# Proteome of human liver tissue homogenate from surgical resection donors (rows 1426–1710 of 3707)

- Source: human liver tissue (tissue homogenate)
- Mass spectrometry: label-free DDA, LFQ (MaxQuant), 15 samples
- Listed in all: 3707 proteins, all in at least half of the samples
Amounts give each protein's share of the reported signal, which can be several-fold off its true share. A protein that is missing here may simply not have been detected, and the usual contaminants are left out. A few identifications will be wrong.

| gene | protein id | protein name | share (ppm) | detected in |
| --- | --- | --- | --- | --- |
| PHYHD1 | Q5SRE7 | Phytanoyl-CoA dioxygenase domain-containing protein 1 | 58 | 15/15 |
| IRGQ | Q8WZA9 | Immunity-related GTPase family Q protein | 58 | 15/15 |
| BCL2L13 | Q9BXK5 | Bcl-2-like protein 13 | 58 | 15/15 |
| FLOT1 | O75955 | Flotillin-1 | 58 | 15/15 |
| TXNRD1 | Q16881 | Thioredoxin reductase 1, cytoplasmic | 58 | 15/15 |
| NOP56 | O00567 | Nucleolar protein 56 | 58 | 15/15 |
| PITPNB | P48739 | Phosphatidylinositol transfer protein beta isoform | 58 | 15/15 |
| TOR1AIP1 | Q5JTV8 | Torsin-1A-interacting protein 1 | 58 | 15/15 |
| TMOD3 | Q9NYL9 | Tropomodulin-3 | 57 | 15/15 |
| SFXN2 | Q96NB2 | Sideroflexin-2 | 57 | 15/15 |
| S100A12 | P80511 | Protein S100-A12 | 57 | 15/15 |
| DNAJB11 | Q9UBS4 | DnaJ homolog subfamily B member 11 | 57 | 15/15 |
| H1-5 | P16401 | Histone H1.5 | 57 | 15/15 |
| RAD23A | P54725 | UV excision repair protein RAD23 homolog A | 57 | 15/15 |
| GNAS | P63092 | Guanine nucleotide-binding protein G(s) subunit alpha isoforms short | 56 | 15/15 |
| DDX19A | Q9NUU7 | ATP-dependent RNA helicase DDX19A | 56 | 15/15 |
| GBA3 | Q9H227 | Cytosolic beta-glucosidase | 56 | 15/15 |
| SPCS3 | P61009 | Signal peptidase complex subunit 3 | 56 | 15/15 |
| DNM2 | P50570 | Dynamin-2 | 56 | 15/15 |
| LRPAP1 | P30533 | Alpha-2-macroglobulin receptor-associated protein | 56 | 15/15 |
| STIM1 | Q13586 | Stromal interaction molecule 1 | 56 | 15/15 |
| TPD52L2 | O43399 | Tumor protein D54 | 56 | 15/15 |
| MSH2 | P43246 | DNA mismatch repair protein Msh2 | 56 | 14/15 |
| NHERF2 | Q15599 | Na(+)/H(+) exchange regulatory cofactor NHE-RF2 | 56 | 15/15 |
| NDUFA6 | P56556 | NADH dehydrogenase [ubiquinone] 1 alpha subcomplex subunit 6 | 56 | 15/15 |
| SIRT3 | Q9NTG7 | NAD-dependent protein deacetylase sirtuin-3, mitochondrial | 56 | 15/15 |
| NDUFV2 | P19404 | NADH dehydrogenase [ubiquinone] flavoprotein 2, mitochondrial | 56 | 15/15 |
| C11orf68 | Q9H3H3 | UPF0696 protein C11orf68 | 55 | 15/15 |
| GSTM3 | P21266 | Glutathione S-transferase Mu 3 | 55 | 15/15 |
| HNRNPUL2 | Q1KMD3 | Heterogeneous nuclear ribonucleoprotein U-like protein 2 | 55 | 15/15 |
| VPS29 | Q9UBQ0 | Vacuolar protein sorting-associated protein 29 | 55 | 15/15 |
| DNAJA1 | P31689 | DnaJ homolog subfamily A member 1 | 55 | 15/15 |
| LPP | Q93052 | Lipoma-preferred partner | 55 | 15/15 |
| HDHD2 | Q9H0R4 | Haloacid dehalogenase-like hydrolase domain-containing protein 2 | 55 | 15/15 |
| TNKS1BP1 | Q9C0C2 | 182 kDa tankyrase-1-binding protein | 54 | 15/15 |
| PRPF19 | Q9UMS4 | Pre-mRNA-processing factor 19 | 54 | 15/15 |
| EIF5 | P55010 | Eukaryotic translation initiation factor 5 | 54 | 15/15 |
| SULT1E1 | P49888 | Sulfotransferase 1E1 | 54 | 15/15 |
| SF3B2 | Q13435 | Splicing factor 3B subunit 2 | 54 | 15/15 |
| ARF5 | P84085 | ADP-ribosylation factor 5 | 54 | 15/15 |
| MEMO1 | Q9Y316 | Protein MEMO1 | 54 | 15/15 |
| IGHV3-72 | A0A0B4J1Y9 | Immunoglobulin heavy variable 3-72 | 54 | 13/15 |
| TPD52 | P55327 | Tumor protein D52 | 54 | 15/15 |
| GOLIM4 | O00461 | Golgi integral membrane protein 4 | 54 | 15/15 |
| NAAA | Q02083 | N-acylethanolamine-hydrolyzing acid amidase | 54 | 15/15 |
| ARMT1 | Q9H993 | Damage-control phosphatase ARMT1 | 54 | 15/15 |
| NPC2 | P61916 | NPC intracellular cholesterol transporter 2 | 54 | 15/15 |
| TACO1 | Q9BSH4 | Translational activator of cytochrome c oxidase 1 | 53 | 15/15 |
| EHD1 | Q9H4M9 | EH domain-containing protein 1 | 53 | 15/15 |
| RAB8A | P61006 | Ras-related protein Rab-8A | 53 | 15/15 |
| PPM1A | P35813 | Protein phosphatase 1A | 53 | 15/15 |
| ERG28 | Q9UKR5 | Ergosterol biosynthetic protein 28 homolog | 53 | 15/15 |
| THOP1 | P52888 | Thimet oligopeptidase | 53 | 15/15 |
| CRK | P46108 | Adapter molecule crk | 53 | 15/15 |
| TMEM33 | P57088 | Transmembrane protein 33 | 53 | 15/15 |
| H1-10 | Q92522 | Histone H1.10 | 53 | 15/15 |
| PPP2CB | P62714 | Serine/threonine-protein phosphatase 2A catalytic subunit beta isoform | 53 | 15/15 |
| SKP1 | P63208 | S-phase kinase-associated protein 1 | 53 | 15/15 |
| GPX4 | P36969 | Phospholipid hydroperoxide glutathione peroxidase GPX4 | 52 | 15/15 |
| SNRPD3 | P62318 | Small nuclear ribonucleoprotein Sm D3 | 52 | 15/15 |
| LMNB2 | Q03252 | Lamin-B2 | 52 | 15/15 |
| ZC3HAV1 | Q7Z2W4 | Zinc finger CCCH-type antiviral protein 1 | 52 | 15/15 |
| SCARB1 | Q8WTV0 | Scavenger receptor class B member 1 | 52 | 15/15 |
| SLCO2B1 | O94956 | Solute carrier organic anion transporter family member 2B1 | 52 | 15/15 |
| COA3 | Q9Y2R0 | Cytochrome c oxidase assembly factor 3 homolog, mitochondrial | 52 | 15/15 |
| EPB41 | P11171 | Protein 4.1 | 52 | 15/15 |
| TAT | P17735 | Tyrosine aminotransferase | 52 | 15/15 |
| TSPO | P30536 | Translocator protein | 52 | 15/15 |
| HACL1 | Q9UJ83 | 2-hydroxyacyl-CoA lyase 1 | 52 | 15/15 |
| IDH3A | P50213 | Isocitrate dehydrogenase [NAD] subunit alpha, mitochondrial | 52 | 15/15 |
| CDC37 | Q16543 | Hsp90 co-chaperone Cdc37 | 52 | 15/15 |
| ACY3 | Q96HD9 | N-acyl-aromatic-L-amino acid amidohydrolase (carboxylate-forming) | 52 | 15/15 |
| THRAP3 | Q9Y2W1 | Thyroid hormone receptor-associated protein 3 | 52 | 15/15 |
| NLN | Q9BYT8 | Neurolysin, mitochondrial | 52 | 15/15 |
| CDIPT | O14735 | CDP-diacylglycerol--inositol 3-phosphatidyltransferase | 51 | 15/15 |
| ASMTL | O95671 | Probable bifunctional dTTP/UTP pyrophosphatase/methyltransferase protein | 51 | 15/15 |
| NAGS | Q8N159 | N-acetylglutamate synthase, mitochondrial | 51 | 15/15 |
| RILP | Q96NA2 | Rab-interacting lysosomal protein | 51 | 15/15 |
| PLPBP | O94903 | Pyridoxal phosphate homeostasis protein | 51 | 15/15 |
| UBA6 | A0AVT1 | Ubiquitin-like modifier-activating enzyme 6 | 51 | 15/15 |
| ACP1 | P24666 | Low molecular weight phosphotyrosine protein phosphatase | 51 | 15/15 |
| CLEC4M | Q9H2X3 | C-type lectin domain family 4 member M | 51 | 15/15 |
| FKBP1A | P62942 | Peptidyl-prolyl cis-trans isomerase FKBP1A | 51 | 15/15 |
| XPO7 | Q9UIA9 | Exportin-7 | 51 | 15/15 |
| UQCR10 | Q9UDW1 | Cytochrome b-c1 complex subunit 9 | 51 | 15/15 |
| COL1A1 | P02452 | Collagen alpha-1(I) chain | 51 | 15/15 |
| EIF3M | Q7L2H7 | Eukaryotic translation initiation factor 3 subunit M | 51 | 15/15 |
| NME1 | P15531 | Nucleoside diphosphate kinase A | 50 | 14/15 |
| DUSP3 | P51452 | Dual specificity protein phosphatase 3 | 50 | 15/15 |
| SGPL1 | O95470 | Sphingosine-1-phosphate lyase 1 | 50 | 15/15 |
| ARPC1A | Q92747 | Actin-related protein 2/3 complex subunit 1A | 50 | 15/15 |
| ANKFY1 | Q9P2R3 | Rabankyrin-5 | 50 | 15/15 |
| ALDH18A1 | P54886 | Delta-1-pyrroline-5-carboxylate synthase | 50 | 15/15 |
| GCSH | P23434 | Glycine cleavage system H protein, mitochondrial | 50 | 15/15 |
| AIMP2 | Q13155 | Aminoacyl tRNA synthase complex-interacting multifunctional protein 2 | 50 | 15/15 |
| FKBP5 | Q13451 | Peptidyl-prolyl cis-trans isomerase FKBP5 | 50 | 15/15 |
| CLEC4G | Q6UXB4 | C-type lectin domain family 4 member G | 50 | 15/15 |
| MANF | P55145 | Mesencephalic astrocyte-derived neurotrophic factor | 50 | 15/15 |
| SLC25A6 | P12236 | ADP/ATP translocase 3 | 50 | 15/15 |
| GHITM | Q9H3K2 | Growth hormone-inducible transmembrane protein | 50 | 15/15 |
| SRSF6 | Q13247 | Serine/arginine-rich splicing factor 6 | 50 | 15/15 |
| RPS27L | Q71UM5 | Ribosomal protein eS27-like | 50 | 15/15 |
| HNRNPH3 | P31942 | Heterogeneous nuclear ribonucleoprotein H3 | 49 | 15/15 |
| QNG1 | Q5T6V5 | Queuosine 5'-phosphate N-glycosylase/hydrolase | 49 | 15/15 |
| CDK5RAP3 | Q96JB5 | CDK5 regulatory subunit-associated protein 3 | 49 | 15/15 |
| RBBP9 | O75884 | Serine hydrolase RBBP9 | 49 | 15/15 |
| PDCD6 | O75340 | Programmed cell death protein 6 | 49 | 15/15 |
| IBA57 | Q5T440 | Iron-sulfur cluster assembly factor IBA57, mitochondrial | 49 | 15/15 |
| CD81 | P60033 | CD81 antigen | 49 | 15/15 |
| GNA11 | P29992 | Guanine nucleotide-binding protein subunit alpha-11 | 49 | 15/15 |
| TM7SF2 | O76062 | Delta(14)-sterol reductase TM7SF2 | 49 | 15/15 |
| MVP | Q14764 | Major vault protein | 49 | 15/15 |
| ASPG | Q86U10 | 60 kDa lysophospholipase | 49 | 15/15 |
| PSMB9 | P28065 | Proteasome subunit beta type-9 | 49 | 15/15 |
| CPNE1 | Q99829 | Copine-1 | 49 | 15/15 |
| TXNL1 | O43396 | Thioredoxin-like protein 1 | 49 | 15/15 |
| MAP2K1 | Q02750 | Dual specificity mitogen-activated protein kinase kinase 1 | 48 | 15/15 |
| COQ6 | Q9Y2Z9 | Ubiquinone biosynthesis monooxygenase COQ6, mitochondrial | 48 | 15/15 |
| TNPO1 | Q92973 | Transportin-1 | 48 | 15/15 |
| NAGLU | P54802 | Alpha-N-acetylglucosaminidase | 48 | 15/15 |
| NAT8 | Q9UHE5 | N-acetyltransferase 8 | 48 | 15/15 |
| EFTUD2 | Q15029 | 116 kDa U5 small nuclear ribonucleoprotein component | 48 | 15/15 |
| PABPC4 | Q13310 | Polyadenylate-binding protein 4 | 48 | 15/15 |
| ARSA | P15289 | Arylsulfatase A | 48 | 15/15 |
| SLIRP | Q9GZT3 | SRA stem-loop-interacting RNA-binding protein, mitochondrial | 48 | 15/15 |
| SEC61G | P60059 | Protein transport protein Sec61 subunit gamma | 48 | 15/15 |
| EIF2S2 | P20042 | Eukaryotic translation initiation factor 2 subunit 2 | 48 | 15/15 |
| RALY | Q9UKM9 | RNA-binding protein Raly | 48 | 15/15 |
| PARVA | Q9NVD7 | Alpha-parvin | 48 | 15/15 |
| FERMT3 | Q86UX7 | Fermitin family homolog 3 | 48 | 15/15 |
| F12 | P00748 | Coagulation factor XII | 48 | 15/15 |
| UBXN4 | Q92575 | UBX domain-containing protein 4 | 47 | 15/15 |
| EFHD1 | Q9BUP0 | EF-hand domain-containing protein D1 | 47 | 15/15 |
| LAMB2 | P55268 | Laminin subunit beta-2 | 47 | 15/15 |
| TARDBP | Q13148 | TAR DNA-binding protein 43 | 47 | 15/15 |
| HNRNPAB | Q99729 | Heterogeneous nuclear ribonucleoprotein A/B | 47 | 15/15 |
| TXNDC17 | Q9BRA2 | Thioredoxin domain-containing protein 17 | 47 | 15/15 |
| DIABLO | Q9NR28 | Diablo IAP-binding mitochondrial protein | 47 | 15/15 |
| C1R | P00736 | Complement C1r subcomponent | 47 | 15/15 |
| SNRPB/SNRPN | P14678 | Small nuclear ribonucleoprotein-associated proteins B and B' | 47 | 15/15 |
| CGN | Q9P2M7 | Cingulin | 47 | 15/15 |
| PHYKPL | Q8IUZ5 | 5-phosphohydroxy-L-lysine phospho-lyase | 47 | 15/15 |
| LAMC1 | P11047 | Laminin subunit gamma-1 | 47 | 15/15 |
| GCAT | O75600 | 2-amino-3-ketobutyrate coenzyme A ligase, mitochondrial | 47 | 15/15 |
| MTCH1 | Q9NZJ7 | Mitochondrial carrier homolog 1 | 47 | 15/15 |
| LPA | P08519 | Apolipoprotein(a) | 47 | 15/15 |
| MCEE | Q96PE7 | Methylmalonyl-CoA epimerase, mitochondrial | 47 | 15/15 |
| ABCC2 | Q92887 | ATP-binding cassette sub-family C member 2 | 47 | 15/15 |
| GMPR2 | Q9P2T1 | GMP reductase 2 | 47 | 15/15 |
| CTBP1 | Q13363 | C-terminal-binding protein 1 | 47 | 15/15 |
| NDRG1 | Q92597 | Protein NDRG1 | 47 | 15/15 |
| PFAS | O15067 | Phosphoribosylformylglycinamidine synthase | 46 | 15/15 |
| C1S | P09871 | Complement C1s subcomponent | 46 | 15/15 |
| FUBP1 | Q96AE4 | Far upstream element-binding protein 1 | 46 | 15/15 |
| EPB41L2 | O43491 | Band 4.1-like protein 2 | 46 | 15/15 |
| ST6GAL1 | P15907 | Beta-galactoside alpha-2,6-sialyltransferase 1 | 46 | 15/15 |
| CYP20A1 | Q6UW02 | Cytochrome P450 20A1 | 46 | 15/15 |
| PFKFB1 | P16118 | 6-phosphofructo-2-kinase/fructose-2,6-bisphosphatase 1 | 46 | 15/15 |
| AMPD2 | Q01433 | AMP deaminase 2 | 46 | 15/15 |
| MMAA | Q8IVH4 | Methylmalonic aciduria type A protein, mitochondrial | 46 | 15/15 |
| ARL1 | P40616 | ADP-ribosylation factor-like protein 1 | 46 | 15/15 |
| MAPK1 | P28482 | Mitogen-activated protein kinase 1 | 46 | 15/15 |
| OAT | P04181 | Ornithine aminotransferase, mitochondrial | 46 | 15/15 |
| GLRX3 | O76003 | Glutaredoxin-3 | 46 | 15/15 |
| GSPT1 | P15170 | Eukaryotic peptide chain release factor GTP-binding subunit ERF3A | 46 | 15/15 |
| SPTLC3 | Q9NUV7 | Serine palmitoyltransferase 3 | 46 | 14/15 |
| PRRC1 | Q96M27 | Protein PRRC1 | 46 | 15/15 |
| PALM2AKAP2 | Q9Y2D5 | PALM2-AKAP2 fusion protein | 46 | 15/15 |
| DDAH2 | O95865 | Putative hydrolase DDAH2 | 45 | 15/15 |
| IPO9 | Q96P70 | Importin-9 | 45 | 15/15 |
| STRAP | Q9Y3F4 | Serine-threonine kinase receptor-associated protein | 45 | 15/15 |
| GNG5 | P63218 | Guanine nucleotide-binding protein G(I)/G(S)/G(O) subunit gamma-5 | 45 | 15/15 |
| FAF2 | Q96CS3 | FAS-associated factor 2 | 45 | 15/15 |
| EML2 | O95834 | Echinoderm microtubule-associated protein-like 2 | 45 | 15/15 |
| GPAM | Q9HCL2 | Glycerol-3-phosphate acyltransferase 1, mitochondrial | 45 | 15/15 |
| HARS1 | P12081 | Histidine--tRNA ligase, cytoplasmic | 45 | 15/15 |
| LRRFIP1 | Q32MZ4 | Leucine-rich repeat flightless-interacting protein 1 | 45 | 15/15 |
| SERPINF2 | P08697 | Alpha-2-antiplasmin | 45 | 15/15 |
| MTARC1 | Q5VT66 | Mitochondrial amidoxime-reducing component 1 | 45 | 15/15 |
| NT5DC1 | Q5TFE4 | 5'-nucleotidase domain-containing protein 1 | 45 | 15/15 |
| RHOC | P08134 | Rho-related GTP-binding protein RhoC | 44 | 15/15 |
| SIAE | Q9HAT2 | Sialate O-acetylesterase | 44 | 15/15 |
| NDUFB1 | O75438 | NADH dehydrogenase [ubiquinone] 1 beta subcomplex subunit 1 | 44 | 15/15 |
| ABCE1 | P61221 | ATP-binding cassette sub-family E member 1 | 44 | 15/15 |
| STAB1 | Q9NY15 | Stabilin-1 | 44 | 15/15 |
| CYBB | P04839 | NADPH oxidase 2 | 44 | 15/15 |
| CYP3A5 | P20815 | Cytochrome P450 3A5 | 44 | 15/15 |
| PITPNA | Q00169 | Phosphatidylinositol transfer protein alpha isoform | 44 | 15/15 |
| ENPP1 | P22413 | Ectonucleotide pyrophosphatase/phosphodiesterase family member 1 | 44 | 15/15 |
| GDI1 | P31150 | Rab GDP dissociation inhibitor alpha | 44 | 15/15 |
| FAM114A1 | Q8IWE2 | Protein NOXP20 | 44 | 15/15 |
| TNC | P24821 | Tenascin | 44 | 15/15 |
| SUMF2 | Q8NBJ7 | Inactive C-alpha-formylglycine-generating enzyme 2 | 44 | 15/15 |
| HLA-DRA | P01903 | HLA class II histocompatibility antigen, DR alpha chain | 44 | 15/15 |
| PITRM1 | Q5JRX3 | Presequence protease, mitochondrial | 44 | 15/15 |
| ACOT9 | Q9Y305 | Acyl-coenzyme A thioesterase 9, mitochondrial | 44 | 15/15 |
| ARL6IP5 | O75915 | PRA1 family protein 3 | 44 | 15/15 |
| FXN | Q16595 | Frataxin, mitochondrial | 43 | 15/15 |
| RUVBL2 | Q9Y230 | RuvB-like 2 | 43 | 15/15 |
| ELOB | Q15370 | Elongin-B | 43 | 15/15 |
| MGST3 | O14880 | Glutathione S-transferase 3, mitochondrial | 43 | 15/15 |
| SAA4 | P35542 | Serum amyloid A-4 protein | 43 | 15/15 |
| TWF1 | Q12792 | Twinfilin-1 | 43 | 15/15 |
| TBL2 | Q9Y4P3 | Transducin beta-like protein 2 | 43 | 15/15 |
| FMC1/LUC7L2 | Q96HJ9 | Protein FMC1 homolog | 43 | 15/15 |
| SCO1 | O75880 | Protein SCO1 homolog, mitochondrial | 43 | 15/15 |
| SNX3 | O60493 | Sorting nexin-3 | 43 | 15/15 |
| CCAR2 | Q8N163 | Cell cycle and apoptosis regulator protein 2 | 43 | 15/15 |
| PRMT5 | O14744 | Protein arginine N-methyltransferase 5 | 43 | 15/15 |
| PTGES2 | Q9H7Z7 | Prostaglandin E synthase 2 | 42 | 15/15 |
| PLD3 | Q8IV08 | 5'-3' exonuclease PLD3 | 42 | 15/15 |
| DPM1 | O60762 | Dolichol-phosphate mannosyltransferase subunit 1 | 42 | 15/15 |
| PAFAH1B1 | P43034 | Platelet-activating factor acetylhydrolase IB subunit beta | 42 | 15/15 |
| HK3 | P52790 | Hexokinase-3 | 42 | 15/15 |
| TPR | P12270 | Nucleoprotein TPR | 42 | 15/15 |
| IGKV1-33/IGKV1D-33/IGKV1-17/… | P01594 | Immunoglobulin kappa variable 1-33 | 42 | 15/15 |
| MYH11 | P35749 | Myosin-11 | 42 | 15/15 |
| FARSB | Q9NSD9 | Phenylalanine--tRNA ligase beta subunit | 42 | 15/15 |
| RBM14 | Q96PK6 | RNA-binding protein 14 | 42 | 15/15 |
| NUTF2 | P61970 | Nuclear transport factor 2 | 42 | 15/15 |
| ADSL | P30566 | Adenylosuccinate lyase | 42 | 15/15 |
| CTSC | P53634 | Dipeptidyl peptidase 1 | 42 | 15/15 |
| GGCT | O75223 | Gamma-glutamylcyclotransferase | 42 | 15/15 |
| CYRIB | Q9NUQ9 | CYFIP-related Rac1 interactor B | 42 | 15/15 |
| CGNL1 | Q0VF96 | Cingulin-like protein 1 | 42 | 15/15 |
| VPS26A | O75436 | Vacuolar protein sorting-associated protein 26A | 42 | 15/15 |
| FDFT1 | P37268 | Squalene synthase | 42 | 15/15 |
| KRT19 | P08727 | Keratin, type I cytoskeletal 19 | 42 | 15/15 |
| LARS1 | Q9P2J5 | Leucine--tRNA ligase, cytoplasmic | 42 | 15/15 |
| MCMBP | Q9BTE3 | Mini-chromosome maintenance complex-binding protein | 42 | 14/15 |
| S100A10 | P60903 | Protein S100-A10 | 42 | 15/15 |
| H2AZ2/H2AZ1 | Q71UI9 | Histone H2A.V | 41 | 15/15 |
| CD163 | Q86VB7 | Scavenger receptor cysteine-rich type 1 protein M130 | 41 | 15/15 |
| PRKAB2 | O43741 | 5'-AMP-activated protein kinase subunit beta-2 | 41 | 15/15 |
| XPNPEP1 | Q9NQW7 | Xaa-Pro aminopeptidase 1 | 41 | 15/15 |
| AGPS | O00116 | Alkyldihydroxyacetonephosphate synthase, peroxisomal | 41 | 15/15 |
| ACOT2 | P49753 | Acyl-coenzyme A thioesterase 2, mitochondrial | 41 | 15/15 |
| ARL8B | Q9NVJ2 | ADP-ribosylation factor-like protein 8B | 41 | 15/15 |
| PLIN2 | Q99541 | Perilipin-2 | 41 | 15/15 |
| SNRPD2 | P62316 | Small nuclear ribonucleoprotein Sm D2 | 41 | 15/15 |
| PTER | Q96BW5 | N-acetyltaurine hydrolase | 41 | 15/15 |
| FARP1 | Q9Y4F1 | FERM, ARHGEF and pleckstrin domain-containing protein 1 | 41 | 15/15 |
| MTX2 | O75431 | Metaxin-2 | 41 | 15/15 |
| PPP5C | P53041 | Serine/threonine-protein phosphatase 5 | 41 | 15/15 |
| BCO2 | Q9BYV7 | Carotenoid-cleaving dioxygenase, mitochondrial | 41 | 15/15 |
| TMED4 | Q7Z7H5 | Transmembrane emp24 domain-containing protein 4 | 41 | 15/15 |
| SNRPG/SNRPGP15 | P62308 | Small nuclear ribonucleoprotein G | 41 | 15/15 |
| GGACT | Q9BVM4 | Gamma-glutamylaminecyclotransferase | 41 | 15/15 |
| TMEM126A | Q9H061 | Transmembrane protein 126A | 41 | 15/15 |
| EIF3H | O15372 | Eukaryotic translation initiation factor 3 subunit H | 41 | 15/15 |
| RTN1 | Q16799 | Reticulon-1 | 41 | 14/15 |
| RPA1 | P27694 | Replication protein A 70 kDa DNA-binding subunit | 41 | 15/15 |
| EIF5B | O60841 | Eukaryotic translation initiation factor 5B | 41 | 15/15 |
| AP2S1 | P53680 | AP-2 complex subunit sigma | 41 | 15/15 |
| TOM1 | O60784 | Target of Myb1 membrane trafficking protein | 41 | 15/15 |
| CTSA | P10619 | Lysosomal protective protein | 41 | 15/15 |
| C8G | P07360 | Complement component C8 gamma chain | 41 | 15/15 |
| RTRAF | Q9Y224 | RNA transcription, translation and transport factor protein | 41 | 15/15 |
| NDUFA12 | Q9UI09 | NADH dehydrogenase [ubiquinone] 1 alpha subcomplex subunit 12 | 41 | 15/15 |
| RDH14 | Q9HBH5 | Retinol dehydrogenase 14 | 41 | 15/15 |
| ACP2 | P11117 | Lysosomal acid phosphatase | 41 | 15/15 |
| DERA | Q9Y315 | Deoxyribose-phosphate aldolase | 41 | 15/15 |
| LGMN | Q99538 | Legumain | 41 | 15/15 |
| PLIN4 | Q96Q06 | Perilipin-4 | 41 | 15/15 |
| PSMB10 | P40306 | Proteasome subunit beta type-10 | 41 | 15/15 |
| MNDA | P41218 | Myeloid cell nuclear differentiation antigen | 40 | 15/15 |
| NUCB2 | P80303 | Nucleobindin-2 | 40 | 15/15 |
| EIF3D | O15371 | Eukaryotic translation initiation factor 3 subunit D | 40 | 15/15 |
| BAG6 | P46379 | Large proline-rich protein BAG6 | 40 | 15/15 |
| ERH | P84090 | Enhancer of rudimentary homolog | 40 | 15/15 |
| KCTD12 | Q96CX2 | BTB/POZ domain-containing protein KCTD12 | 40 | 15/15 |
| CRYM | Q14894 | Ketimine reductase mu-crystallin | 40 | 15/15 |
| JAGN1 | Q8N5M9 | Protein jagunal homolog 1 | 40 | 15/15 |
| ADRM1 | Q16186 | Proteasomal ubiquitin receptor ADRM1 | 40 | 15/15 |
| PPT1 | P50897 | Palmitoyl-protein thioesterase 1 | 40 | 15/15 |
| EPX | P11678 | Eosinophil peroxidase | 40 | 15/15 |
| COL4A2 | P08572 | Collagen alpha-2(IV) chain | 40 | 15/15 |
| ELOC | Q15369 | Elongin-C | 40 | 15/15 |
| TSTD1 | Q8NFU3 | Thiosulfate:glutathione sulfurtransferase | 40 | 15/15 |
| MACF1 | Q9UPN3 | Microtubule-actin cross-linking factor 1, isoforms 1/2/3/4/5 | 40 | 15/15 |
| PACSIN2 | Q9UNF0 | Protein kinase C and casein kinase substrate in neurons protein 2 | 40 | 15/15 |
| SYNJ2BP | P57105 | Synaptojanin-2-binding protein | 40 | 15/15 |
| ATP6V1E1 | P36543 | V-type proton ATPase subunit E 1 | 40 | 15/15 |
| AS3MT | Q9HBK9 | Arsenite methyltransferase | 40 | 15/15 |
| MPI | P34949 | Mannose-6-phosphate isomerase | 40 | 15/15 |